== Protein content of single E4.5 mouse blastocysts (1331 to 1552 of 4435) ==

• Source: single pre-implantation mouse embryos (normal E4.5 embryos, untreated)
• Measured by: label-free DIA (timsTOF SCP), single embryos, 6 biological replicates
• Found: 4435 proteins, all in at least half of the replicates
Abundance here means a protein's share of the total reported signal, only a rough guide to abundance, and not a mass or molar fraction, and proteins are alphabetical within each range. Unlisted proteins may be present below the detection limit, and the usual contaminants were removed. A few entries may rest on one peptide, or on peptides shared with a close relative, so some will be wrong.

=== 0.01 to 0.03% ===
• Acad9 [Q8JZN5]
• Acadvl [P50544]
• Acyp1 [P56376]
• Agfg1 [Q8K2K6]
• Ahctf1 [Q8CJF7]
• Ak6 [Q8VCP8]
• Arf4 [P61750]
• Arl3 [Q9WUL7]
• Arl8b [Q9CQW2]
• Asf1a/Asf1b [Q9CQE6]
• Atad3a [Q925I1]
• Atp2b1 [G5E829]
• Atp5mg [Q9CPQ8]
• Atp6v1g1 [Q9CR51]
• Atr [Q9JKK8]
• Auh [Q9JLZ3]
• Bag6 [Q9Z1R2]
• Bdh1 [Q80XN0]
• Brd4 [Q9ESU6]
• Bsg [P18572]
• Btf3l4 [Q9CQH7]
• Cand1 [Q6ZQ38]
• Cast [P51125]
• Ccar1 [Q8CH18]
• Ccdc9 [Q8VC31]
• Cd2bp2 [Q9CWK3]
• Cdc73 [Q8JZM7]
• Ciao2a [Q9DCL2]
• Ciapin1 [Q8WTY4]
• Clint1 [Q99KN9]
• Clpp [O88696]
• Clpx [Q9JHS4]
• Clybl [Q8R4N0]
• Copg2 [Q9QXK3]
• Cops7a [Q9CZ04]
• Coro7 [Q9D2V7]
• Cpne3 [Q8BT60]
• Crocc [Q8CJ40]
• Cryzl1 [Q921W4]
• Cse1l [Q9ERK4]
• Csnk2b [P67871]
• Ctnnbl1 [Q9CWL8]
• Ctps1 [P70698]
• Dctn2 [Q99KJ8]
• Dcxr [Q91X52]
• Ddx23 [D3Z0M9]
• Decr1 [Q9CQ62]
• Dhodh [O35435]
• Dnajb1 [Q9QYJ3]
• Dnajc11 [Q5U458]
• Dnajc2 [P54103]
• Edc4 [A0A0R4J1Q0]
• Eea1 [Q8BL66]
• Eif2b3 [B1AUN2]
• Eif2s3x [Q9Z0N1]
• Eif3c [Q8R1B4]
• Eif3j1/Eif3j2 [Q3UGC7]
• Eif3l [Q8QZY1]
• Eif4g2 [Q62448]
• Emc10 [Q3TAS6]
• Emc2 [Q9CRD2]
• Epb41 [F6S4K9]
• Erf [P70459]
• Esf1 [Q3V1V3]
• Ethe1 [Q9DCM0]
• Fam151a [Q8QZW3]
• Fam50a [Q9WV03]
• Fen1 [P39749]
• Ftdc1 [Q3UWK9]
• Gaa [P70699]
• Galm [Q8K157]
• Gapvd1 [Q6PAR5]
• Gar1 [Q9CY66]
• Gatd1 [Q8BFQ8]
• Gclm [O09172]
• Gigyf2 [Q6Y7W8]
• Glul [P15105]
• Gng12 [Q9DAS9]
• Gng2 [P63213]
• Gulp1 [Q8K2A1]
• Gyg1 [Q9R062]
• Hebp1 [Q9R257]
• Hexb [P20060]
• Hibch [Q8QZS1]
• Hnrnpr [Q8VHM5]
• Hs1bp3 [Q3TC93]
• Hspg2 [Q05793]
• Htra2 [Q9JIY5]
• Hyou1 [Q9JKR6]
• Idi1 [P58044]
• Ilf2 [Q9CXY6]
• Ilf3 [Q9Z1X4]
• Jup [Q02257]
• Klf5 [Q9Z0Z7]
• Kpna4 [O35343]
• Ktn1 [Q61595]
• L2hgdh [Q91YP0]
• Lamp1 [P11438]
• Lamtor3 [O88653]
• Larp7 [Q05CL8]
• Lrp2 [A2ARV4]
• Lrrc40 [Q9CRC8]
• Mad1l1 [Q9WTX8]
• Magoh [P61327]
• Map2k4 [P47809]
• Mesd [Q9ERE7]
• Mettl16 [Q9CQG2]
• Mettl26 [Q9DCS2]
• Mindy1 [Q76LS9]
• Mnat1 [P51949]
• Mri1 [Q9CQT1]
• Msto1 [Q2YDW2]
• Myo1c [Q9WTI7]
• Myo1e [E9Q634]
• Nagk [Q9QZ08]
• Ncbp2 [Q9CQ49]
• Nck2 [O55033]
• Ncoa5 [Q91W39]
• Ndufc2 [Q9CQ54]
• Neu1 [O35657]
• Nhs [B1AV60]
• Nifk [Q91VE6]
• Nit2 [Q9JHW2]
• Nme2 [Q01768]
• Nmral1 [Q8K2T1]
• Nomo1 [Q6GQT9]
• Nop14 [Q8R3N1]
• Nsun6 [Q7TS68]
• Nt5dc1 [Q8C5P5]
• Nudt21 [Q9CQF3]
• Nup107 [Q8BH74]
• Nup35 [Q8R4R6]
• Ogdhl [B2RXT3]
• Osbpl5 [Q9ER64]
• Osgep [Q8BWU5]
• Otud6b [Q8K2H2]
• Pafah1b2 [Q61206]
• Pam16 [Q9CQV1]
• Paox [Q8C0L6]
• Parp1 [P11103]
• Pawr [Q925B0]
• Pccb [Q99MN9]
• Pdxp [P60487]
• Pef1 [Q8BFY6]
• Pelp1 [Q9DBD5]
• Pip4k2c [Q91XU3]
• Pkp2 [Q9CQ73]
• Plcb3 [P51432]
• Ppp1cc [P63087]
• Prorsd1 [Q9D820]
• Prpf3 [Q922U1]
• Prpf31 [Q8CCF0]
• Psme1 [P97371]
• Ptcd3 [Q14C51]
• Ptpn11 [P35235]
• Pura [P42669]
• Qdpr [Q8BVI4]
• Qtrt1 [Q9JMA2]
• Rabl3 [Q9D4V7]
• Ranbp3 [Q9CT10]
• Rbm10 [Q99KG3]
• Rbm12 [Q8R4X3]
• Rbpms2 [Q8VC52]
• Reep5 [G3X8R0]
• Rfc2 [Q9WUK4]
• Rgn [Q64374]
• Rnaseh2c [Q9CQ18]
• Rnmt [Q9D0L8]
• Rpa1 [Q8VEE4]
• Rprd1b [Q9CSU0]
• Rrp9 [Q91WM3]
• Sart1 [Q9Z315]
• Scfd1 [Q8BRF7]
• Sec23a [Q01405]
• Septin9 [Q80UG5]
• Sf3b5 [Q923D4]
• Shtn1 [Q8K2Q9]
• Sipa1l1 [Q8C0T5]
• Smc2 [Q8CG48]
• Snap29 [Q9ERB0]
• Snrnp40 [Q6PE01]
• Snrpa [Q62189]
• Snrpd2 [P62317]
• Snrpf [P62307]
• Snx30 [Q8CE50]
• Snx6 [Q6P8X1]
• Spcs3 [Q6ZWQ7]
• Srp14 [P16254]
• Stk24 [Q99KH8]
• Strn4 [P58404]
• Stx8 [O88983]
• Surf1 [P09925]
• Suz12 [Q80U70]
• Tacc3 [Q9JJ11]
• Tfcp2l1 [Q3UNW5]
• Thoc1 [Q8R3N6]
• Thumpd1 [Q99J36]
• Timm23 [Q9WTQ8]
• Timm44 [O35857]
• Tln2 [A0A1L1SQ51]
• Tmed9 [Q99KF1]
• Tnpo3 [Q6P2B1]
• Tpp2 [Q64514]
• Tsen34 [Q8BMZ5]
• Tsnax [Q9QZE7]
• U2surp [Q6NV83]
• Ube2v1 [Q9CZY3]
• Ube2v2 [Q9D2M8]
• Uchl3 [Q9JKB1]
• Uck2 [Q99PM9]
• Umps [P13439]
• Unc45a [Q99KD5]
• Utp18 [Q5SSI6]
• Utp3 [Q9JI13]
• Vamp3 [P63024]
• Vnn1 [Q9Z0K8]
• Vps35 [Q9EQH3]
• Vps36 [Q91XD6]
• Wnk2 [Q3UH66]
• Yap1 [P46938]
• Zbtb10 [E9Q8X5]
• Zc3h11a [Q6NZF1]